Slc48a1 – Heme transporter HRG1 in Rattus norvegicus [B0BNL4]

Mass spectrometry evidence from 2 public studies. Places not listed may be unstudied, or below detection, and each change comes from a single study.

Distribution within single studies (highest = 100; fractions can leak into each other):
- microvascular fragment spheroids 100, angiotumoroids 66, tumor cell spheroids 17

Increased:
- angiotumoroids of primary rat breast tumor cells co-cultured with adipose-derived microvascular fragments in low-attachment culture vs spheroids of primary rat breast tumor cells grown in low-attachment culture | angiotumoroid (tumor cells plus microvascular fragments) vs tumor cell spheroid | 3.8x (n=4)
- primary cells from DMBA-induced mammary tumours of female Wistar rats, expanded in culture | 3D spheroid culture vs 2D monolayer culture | 2.2x (n=5)

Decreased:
- angiotumoroids of primary rat breast tumor cells co-cultured with adipose-derived microvascular fragments in low-attachment culture vs spheroids of rat adipose-derived microvascular fragments grown in low-attachment culture | angiotumoroid (tumor cells plus microvascular fragments) vs microvascular fragment spheroid | 1.5x (n=4)